**Inosine triphosphate pyrophosphatase (ITPA), Equus caballus [A0A3Q2H414]**

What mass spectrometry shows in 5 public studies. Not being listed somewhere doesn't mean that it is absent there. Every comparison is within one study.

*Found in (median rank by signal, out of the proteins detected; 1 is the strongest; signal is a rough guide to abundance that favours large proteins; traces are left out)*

  superficial digital flexor tendon [#1400 of 4600 (1 study)]
  endometrium [#960 of 2000 (1 study)]
  common digital extensor tendon [#1400 of 3800 (1 study)]
  deep digital flexor tendon [#1600 of 3900 (1 study)]
  myofibroblasts [#1700 of 3200 (1 study)]
  articular cartilage [#1700 of 3000 (1 study)]
  right atrium [#2400 of 4800 (1 study)]
  right ventricle [#2500 of 4600 (1 study)]
  left ventricle [#2500 of 4500 (1 study)]
  left atrium [#2700 of 4500 (1 study)]